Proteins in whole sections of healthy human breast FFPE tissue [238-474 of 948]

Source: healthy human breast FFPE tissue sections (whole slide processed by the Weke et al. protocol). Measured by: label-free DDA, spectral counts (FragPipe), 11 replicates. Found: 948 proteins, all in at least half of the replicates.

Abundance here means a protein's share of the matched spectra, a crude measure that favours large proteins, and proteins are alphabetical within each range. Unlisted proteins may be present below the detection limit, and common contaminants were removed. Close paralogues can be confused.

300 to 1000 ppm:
- Ig-like domain-containing protein (A0A0J9YY99)
- ABHD14B
- ACAA2
- ACADVL
- ACAT1
- ACO2
- ACTG1
- ADH1C
- AFM
- AKAP12
- AKR1A1
- AKR1C2
- ALDH9A1
- ALDOC
- ANPEP
- ANXA4
- AP2A2
- APEX1
- APMAP
- APOD
- APOE
- APRT
- ARF1
- ARHGAP1
- ARHGDIA
- ARL6IP5
- ARPC2
- ASPH
- ATP1A1
- B2M
- BANF1
- C1R
- C1S
- C4BPA
- C9
- CALR
- CAND1
- CANX
- CAPG
- CAPN1
- CAPN2
- CAPNS1
- CAPZA2
- CAPZB
- CAV1
- CCT2
- CCT4
- CCT5
- CDC42
- CFL1
- CKAP4
- CKB
- CLEC3B
- CLIC1
- CNN1
- COL15A1
- COL5A1
- COL5A2
- COL7A1
- COMT
- CORO1A
- CORO1C
- CS
- CSRP1
- CTNNA1
- CTSG
- DCTN2
- DEFA1
- DHX9
- DNPEP
- DPYSL3
- ECHS1
- EFEMP1
- EHD1
- EHD4
- EIF3A
- EIF4A2
- EIF5A
- EPHX1
- EPPK1
- ESD
- ETFA
- F12
- FAH
- FBLN1
- FBLN2
- FBLN5
- FERMT2
- FHL1
- FMOD
- FSCN1
- GLUD1
- GNAI2
- GPX1
- GRHPR
- H1-0
- H1-10
- H1-2
- H3C1
- H3C15
- HADH
- HMGB1
- HNRNPA3
- HNRNPC
- HNRNPD
- HNRNPF
- HNRNPH2
- HNRNPK
- HNRNPL
- HNRNPM
- HNRNPR
- HNRNPUL2
- HP1BP3
- HSD17B10
- HSP90AB1
- HSPA4
- HSPA9
- HYOU1
- IDH1
- IGHV3-7
- ITGB1
- ITGB4
- JCHAIN
- JUP
- KCTD12
- KPNB1
- LAMA3
- LDHB
- LMNB1
- LMNB2
- LRP1
- LYZ
- MACROH2A1
- MAP4
- MATR3
- MCAM
- MDH1
- MFAP5
- MGLL
- MPO
- MTHFD1
- MVP
- NES
- NPEPPS
- OGDH
- OLFML1
- OLFML3
- ORM1
- ORM2
- PC
- PCBP1
- PCYOX1
- PDCD6
- PDCD6IP
- PDLIM1
- PDXK
- PGLS
- PGLYRP2
- PGM1
- PHB1
- PHB2
- PIGR
- PLIN3
- PPP1CB
- PPP2R1A
- PRDX1
- PRDX3
- PRKAR2A
- PSME1
- RAB1A
- RAB5C
- RAB7A
- RACK1
- RAP1B
- RBP4
- RHOA
- RPL10
- RPL15
- RPL18
- RPL3
- RPL4
- RPL6
- RPL7
- RPL8
- RPLP0
- RPLP1
- RPN1
- RPN2
- RPS12
- RPS15
- RPS23
- RPS3
- RPS4X
- RPS5
- RPS7
- RPS8
- RSU1
- RTN4
- S100A1
- S100A10
- S100A6
- S100A9
- SERPINF2
- SERPING1
- SFPQ
- SH3BGRL
- SND1
- SOD3
- SORBS1
- SPTA1
- STOM
- SYNCRIP
- SYNM
- TCP1
- THBS1
- TLN2
- TMEM43
- TMSB4X
- TNS1
- TPD52L2
- TPP1
- TPSB2
- TUBA4A
- TUBB2A
- TUFM
- TXNDC5
- TYMP
- UGP2
- UQCRC1
- USP5
- VARS1
- VCAN
- VWF
- XRCC6
- YWHAQ

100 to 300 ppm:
- ECH1
- NONO